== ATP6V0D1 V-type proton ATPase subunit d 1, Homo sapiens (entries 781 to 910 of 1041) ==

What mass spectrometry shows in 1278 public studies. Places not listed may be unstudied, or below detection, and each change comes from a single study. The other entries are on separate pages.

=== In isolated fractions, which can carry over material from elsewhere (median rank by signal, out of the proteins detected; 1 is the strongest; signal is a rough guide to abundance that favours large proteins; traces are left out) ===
kidney tubulointerstitium, cellular fraction [#420 of 2000 (1 study)]
myoblasts, membranes [#530 of 3000 (1 study)]
HepG2 cells, mitochondria [#400 of 1700 (1 study)]
urine, extracellular vesicles [#400 of 1700 (3 studies, 360 to 550)]
cerebral cortex, microvessels [#800 of 6100 (1 study)]
P493-6 cells, membranes [#550 of 2700 (1 study)]
fibroblasts, mitochondria-enriched membranes [#590 of 3100 (1 study)]
HEK293T cells, mitochondria [#570 of 2900 (1 study)]
frontal cortex, aggregate-depleted supernatant [#420 of 1500 (1 study)]
glomerulus, cellular fraction [#550 of 2300 (1 study)]
rhabdomyosarcoma cells, membranes [#770 of 4500 (1 study)]
HEK293T cells, extracellular vesicles [#680 of 3400 (2 studies, 480 to 880)]
U2OS cells, mitochondrial membranes [#710 of 3600 (1 study)]
virions (Human betaherpesvirus 5 with Homo sapiens) [#630 of 2800 (1 study)]
N/TERT keratinocytes, cell surface [#690 of 2800 (1 study)]
PANC-1 cells, extracellular vesicles [#650 of 2500 (1 study)]
induced pluripotent stem cells, mitochondria-enriched membranes [#750 of 3300 (1 study)]
RPMI 8226 cells, cell surface [#720 of 2900 (2 studies, 640 to 790)]
U2OS cells, chromatin [#880 of 4400 (2 studies, 400 to 1400)]
umbilical vein endothelial cells, mitochondria [#740 of 2900 (1 study)]
glioblastoma cells, mitochondria-associated membranes [#1200 of 7500 (1 study)]
HIPEC cells, extracellular vesicles [#660 of 2200 (1 study)]
fetal cortex cerebroids, insoluble extracellular matrix fraction [#700 of 2500 (1 study)]
LAPC-4 cells, extracellular vesicles [#1100 of 5600 (1 study)]
SHEP21N cells, membranes [#800 of 3200 (1 study)]
iPSC-derived motor neurons, synaptosomes [#820 of 3300 (1 study)]
HEK293 cells, exported nanoparticle-condensate complexes [#740 of 2500 (1 study)]
IMR-90 cells, soluble fraction [#1300 of 7100 (1 study)]
PNT2 cells, membranes [#830 of 3000 (1 study)]
ascites, extracellular vesicles [#840 of 2900 (1 study)]
K562 cells, mitochondria [#880 of 3100 (1 study)]
16HBE14o- cells, microvesicles [#1000 of 3800 (1 study)]
hippocampus, RIPA buffer extract [#1100 of 4200 (1 study)]
HCT116 cells, nucleus [#1200 of 4700 (1 study)]
U2OS cells, mitochondria-enriched membranes [#1100 of 3900 (1 study)]
fibroblasts, organelles [#1400 of 6700 (1 study)]
LNCaP cells, extracellular vesicles [#1100 of 3800 (1 study)]
spinal cord, synaptoneurosomes [#1300 of 5500 (1 study)]
fibroblasts, organelles (Homo sapiens with Murine respirovirus) [#1500 of 6700 (1 study)]
K562 cells, NP-40-soluble fraction [#1400 of 5400 (1 study)]
foreskin fibroblasts, cytoplasm [#1800 of 5900 (1 study)]

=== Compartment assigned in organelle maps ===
plasma membrane [U2OS cells, MRC-5 cells, A549 cells]
Golgi apparatus, including endosome and lysosome [HCC827 cells, MCF7 cells, NCI-H322 cells, U251 cells]

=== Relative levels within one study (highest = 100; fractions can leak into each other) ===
cortical neurons 100, induced pluripotent stem cells 11, neural progenitor cells 6
Kupffer cells 100, hepatic stellate cells 82, liver sinusoidal endothelial cells 12, hepatocytes 3
foreskin fibroblasts 100, embryoid bodies 44, induced pluripotent stem cells 43
foreskin fibroblasts 100, embryonic stem cells 58, embryoid bodies 54
Mono-Mac-6 cells 100, SKM-1 cells 98, PL-21 cells 96, MM1 cells 87, down to RS4;11 cells 16
SK-MEL-3 cells 100, SK-MEL-1 cells 94, SH-4 cells 46, G-361 cells 38, down to A375 cells 17
COG-LL-394h cells 100, TALL-104 cells 94, COG-LL-355h cells 89, Kasumi-10 cells 68, down to ALL-PO cells 30
COR-L24 cells 100, SU.86.86 cells 96, KYSE-270 cells 57, TT cells 39
foreskin fibroblasts 100, 2102Ep cells 54, embryonic stem cells 23
CAL-33 cells 100, HEK293T cells 84, SK-N-AS cells 77, Jurkat cells 49
stromal vascular fraction 100, adipocytes 49, white adipose tissue 46
HLE cells 100, SNU-387 cells 95, PLC/PRF/5 cells 83, HLF cells 80, down to HuH-6 cells 43
MCF7 cells 100, NCI-H2030 cells 69, SK-MEL-2 cells 66, A431 cells 64, down to Jurkat cells 28
PH5CM-LTb1 cells 100, PH5CH-LTm cells 94, HLE cells 91, SNU-387 cells 86, down to Huh-6 cells 39
astrocytes 100, GIN28 cells 34, GIN8 cells 30, GIN31 cells 23
CaOV3 cells 100, SK-OV-3 cells 96, IGROV1 cells 81, KURAMOCHI cells 78, down to OVSAHO cells 38
gastric tumor tissue 100, gastric tumor stroma 35, gastric tumor tissue immune cells 28
K562 cells 100, NOMO-1 cells 75, MOLM-16 cells 46
fractions of HEK293T cells: REEP5-positive ER membrane vesicles 100, microsomes 56, whole 15
fractions of HEK293T cells: SEC61b-positive ER membrane vesicles 100, microsomes 81, whole 29
fractions of MDA-MB-231 cells: large extracellular vesicles 100, motile vesicles 73, blebbisomes 63, small extracellular vesicles 44

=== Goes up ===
6 Gy irradiation (48 h) vs untreated, in PBRM1 knockout cells, in human 1BR3-hTERT immortalized fibroblasts: 1.4-fold (n=2)
auranofin vs untreated control, in human A375 melanoma cells: 1.6-fold (n=3)
RTCB knockout vs non-targeting control, both pre-treated with interferon alpha, in human A549 lung adenocarcinoma cells pre-treated with interferon alpha: 1.9-fold (n=4)
bleomycin (60 ug/mL, 72 h) vs DMSO control, in human A549 lung adenocarcinoma cells: 1.6-fold (n=5)
term vs second trimester gestation, in extracellular vesicles isolated from human amniotic fluid: 1.9-fold (n=6)
day 120 vs day 0 of differentiation, in human cerebral organoids derived from stem cells: 1.4-fold (n=4)
96 h after BCR stimulation vs before stimulation, in primary chronic lymphocytic leukemia B cells from peripheral blood of patients, cultured ex vivo: 1.5-fold (n=6)
primary colorectal cancer tumour vs normal colon tissue, in formalin-fixed paraffin-embedded tissue from colorectal cancer patients: 1.6-fold (n=16)
1% O2 vs 20% O2 for 7 days, in primary human coronary artery endothelial cells cultured for 7 days: 1.9-fold (n=5)
neurons vs neural progenitor cells, in cortical neurons differentiated from human induced pluripotent stem cells vs neural progenitor cells differentiated from human induced pluripotent stem cells: 10-fold (n=6)
cortical organoids (IDMA medium) vs undifferentiated iPSCs, in 10-week cortical organoids differentiated from human induced pluripotent stem cells vs human induced pluripotent stem cells (UCLiOO017-A-1 line): 3.5-fold (n=3)
cortical organoids (BrainPhys medium) vs undifferentiated iPSCs, in 10-week cortical organoids differentiated from human induced pluripotent stem cells vs human induced pluripotent stem cells (UCLiOO017-A-1 line): 7.7-fold (n=3)
Torin plus ATR inhibitor vs Torin alone, in cultured human cells (FamC set): 1.3-fold (n=4)
Torin plus ATR inhibitor vs Torin alone, in cultured human cells (FamB set): 1.4-fold (n=4)
14 days of differentiation (PBS) vs undifferentiated, in human neural stem cells differentiated in culture for 14 days vs human neural stem cells in culture: 2-fold (n=3)
60 days of differentiation vs undifferentiated stem cells, in human neocortex-derived neuroepithelial stem cell cultures: 2-fold (n=3)
90 days of differentiation vs undifferentiated stem cells, in human neocortex-derived neuroepithelial stem cell cultures: 1.9-fold (n=3)
120 days of differentiation vs undifferentiated stem cells, in human neocortex-derived neuroepithelial stem cell cultures: 2-fold (n=2)
UVA irradiation (7 days) vs unirradiated, in primary normal human epidermal keratinocytes (NHEK) expanded in culture: quantified only in UVA 7 d (n=3)
toxic epidermal necrolysis vs healthy skin, in pan-cytokeratin-positive keratinocytes laser-microdissected from FFPE skin biopsies of people: 1.9-fold (n=5)
5 µM FRB44 vs untreated, in patient-derived GNS166 glioma stem cells cultured as adherent neural stem cell cultures: 1.5-fold (n=4)
5 µM FRB56 vs untreated, in patient-derived GNS166 glioma stem cells cultured as adherent neural stem cell cultures: 1.6-fold (n=4)
USP18 knockout vs wild type, both treated with IFN, in human HAP1 cells: 2.7-fold (n=3)
IFNα2a vs untreated, in USP18 knockout, in human HAP1 cells: 1.6-fold (n=3)
gefitinib-resistant HCC827/GR vs parental HCC827, in human HCC827 lung adenocarcinoma cells: 1.8-fold (n=3)
MG132 vs DMSO in cysteine-free medium, in human HEK293T cells: 3.7-fold (n=4)
MLN4924 vs DMSO in cysteine-free medium, in human HEK293T cells: 2.1-fold (n=4)
day 12 of hepatogenic differentiation vs day 0 undifferentiated, in human induced pluripotent stem cells undergoing hepatogenic differentiation: 2.7-fold (n=4)
day 12 of HC3X differentiation vs day 0 undifferentiated, in human induced pluripotent stem cells undergoing hepatogenic differentiation: 3.2-fold (n=4)
day 20 of HC3X differentiation vs day 0 undifferentiated, in human induced pluripotent stem cells undergoing hepatogenic differentiation: 2.7-fold (n=4)
serum-free substitute vs fetal bovine serum at seeding, 1 week culture, in 3D spheroids of primary human hepatocytes: 2-fold (n=4)
Torin2 (24 h) vs DMSO, in human HMC3 microglial cells: 1.5-fold (n=3)
ionizing radiation-induced senescence vs proliferating cells, in human hTERT RPE-1 retinal pigment epithelial cells: 2-fold (n=4)
day 7 vs day 0 of differentiation, in human imBMEP-A immortalized bone marrow erythroid progenitor cells: 3-fold (n=8)
replicative senescent vs proliferative, in NP-40-insoluble fraction of human IMR90 lung fibroblasts: 1.5-fold (n=4)
Inflachromene (5 days) vs untreated, in proliferative early-passage human IMR90 lung fibroblasts: 1.6-fold (n=3)
induced hepatocytes vs iPSCs, both control, in induced hepatocytes differentiated from human iPSCs in culture vs human induced pluripotent stem cells: 1.7-fold (n=5)
Ngn2-induced neurons (18 days) vs hiPSCs, in human hiPSC-derived Ngn2-induced neurons vs human hiPSCs: 4-fold (n=2)
day 4 vs day 0 of neuronal differentiation, in H9 human embryonic stem cells differentiating into induced neurons by NGN2 induction: 1.4-fold (n=2)
day 6 vs day 0 of neuronal differentiation, in H9 human embryonic stem cells differentiating into induced neurons by NGN2 induction: 1.5-fold (n=2)
day 8 vs day 0 of neuronal differentiation, in H9 human embryonic stem cells differentiating into induced neurons by NGN2 induction: 1.8-fold (n=2)
day 10 vs day 0 of neuronal differentiation, in H9 human embryonic stem cells differentiating into induced neurons by NGN2 induction: 2.2-fold (n=2)
day 12 vs day 0 of neuronal differentiation, in H9 human embryonic stem cells differentiating into induced neurons by NGN2 induction: 2.3-fold (n=2)
9 days of differentiation vs undifferentiated iPSCs, in human iPSC-derived NGN2-induced glial-free excitatory neurons (igNeurons) differentiated from iPSCs: 3.7-fold (n=3)
day 40 neurons vs undifferentiated iPSCs, in human iPSC-derived NGN2-induced glial-free excitatory neurons (igNeurons) differentiated from iPSCs: 7.4-fold (n=3)
ATG12 knockout vs wild type, in human H9 embryonic stem cell-derived induced neurons at day 20 of differentiation: 1.4-fold (n=4)
day 7 of neuronal induction vs undifferentiated iPSCs, in human iPSC-derived cells carrying doxycycline-inducible NGN2, cultured feeder-free: 2.7-fold (n=3)
day 14 of neuronal induction vs undifferentiated iPSCs, in human iPSC-derived cells carrying doxycycline-inducible NGN2, cultured feeder-free: 4.1-fold (n=3)
aneurysm tissue without thrombus vs control aorta, in infrarenal abdominal aorta tissue from human adults: 1.6-fold (n=5)
day 60 vs day 5 of maturation, cTnC D65A mutant, in human iPSC-derived cardiomyocytes: 2.1-fold (n=3)
day 10 of neuronal differentiation vs undifferentiated iPSCs, in human KOLF2.1J iPSCs differentiated into neurons in culture: 1.8-fold (n=5)
day 14 of neuronal differentiation vs undifferentiated iPSCs, in human KOLF2.1J iPSCs differentiated into neurons in culture: 2.6-fold (n=5)
day 21 of neuronal differentiation vs undifferentiated iPSCs, in human KOLF2.1J iPSCs differentiated into neurons in culture: 3.1-fold (n=5)
day 28 of neuronal differentiation vs undifferentiated iPSCs, in human KOLF2.1J iPSCs differentiated into neurons in culture: 3.1-fold (n=5)
day 3 vs day 0 of doxycycline-induced NGN3 differentiation, in human NGN3-inducible iPSC-derived neurons (NGN3m line) differentiated in culture: 1.7-fold (n=3)
day 5 vs day 0 of doxycycline-induced NGN3 differentiation, in human NGN3-inducible iPSC-derived neurons (NGN3m line) differentiated in culture: 2.7-fold (n=3)
day 5 vs day 3 of doxycycline-induced NGN3 differentiation, in human NGN3-inducible iPSC-derived neurons (NGN3m line) differentiated in culture: 1.6-fold (n=3)
day 4 of differentiation vs day 0 iPSCs, in human Ff-I01 iPSCs differentiated into hepatocyte-like cells in 2D culture: 1.4-fold (n=2)
day 7 of differentiation vs day 0 iPSCs, in human Ff-I01 iPSCs differentiated into hepatocyte-like cells in 2D culture: 2.1-fold (n=3)
day 9 of differentiation vs day 0 iPSCs, in human Ff-I01 iPSCs differentiated into hepatocyte-like cells in 2D culture: 2.3-fold (n=3)
day 11 of differentiation vs day 0 iPSCs, in human Ff-I01 iPSCs differentiated into hepatocyte-like cells in 2D culture: 2.9-fold (n=3); this study has 3 more such comparisons
apical-out suspension culture vs Matrigel culture, both in differentiation medium for 6 days, in human jejunal enteroids derived from adult stem cells: 1.8-fold (n=4)
MYLIP knockdown vs non-targeting control, in lysosomes isolated by Lyso-IP from human K562 CRISPRi cells (total lysosomal extract): 1.4-fold (n=3)
lymphocyte-rich hepatocellular carcinoma vs adjacent normal tissue, in formalin-fixed paraffin-embedded liver tissue from patients with hepatocellular carcinoma: 1.6-fold (n=13)
hepatocellular carcinoma tumor vs adjacent non-tumorous liver, in immune cell-depleted cell pellets (tumor, hepatocyte and stromal cells) from liver tissue of patients with hepatocellular carcinoma: 1.6-fold (n=29)
10 nM R1881 vs ethanol vehicle, in human LNCaP cells grown in charcoal-stripped serum medium: 1.7-fold (n=3)